# zgc:153846 (Uncharacterized protein LOC767711), Danio rerio

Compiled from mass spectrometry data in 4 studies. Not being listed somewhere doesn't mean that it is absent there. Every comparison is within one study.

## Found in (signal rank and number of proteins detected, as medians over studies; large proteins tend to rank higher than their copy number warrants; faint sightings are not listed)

  eye | rank 300 of 1700 (2 studies, 16 to 580)

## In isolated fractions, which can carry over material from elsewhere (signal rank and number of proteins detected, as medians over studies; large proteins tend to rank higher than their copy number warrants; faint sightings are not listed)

  lens, nucleus | rank 3 of 1500 (1 study)
  lens, cortex | rank 7 of 1600 (1 study)

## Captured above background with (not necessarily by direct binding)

  AHA-labeled (4 mM, 48 h) vs unlabeled control, in BONCAT (DBCO-agarose click) pull-downs from whole zebrafish larvae: quantified only in AHA 48 h (n=3)

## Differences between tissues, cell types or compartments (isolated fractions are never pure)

  lens nucleus vs lens cortex, in lens of adult wild-type AB zebrafish: 2.1x higher (n=3)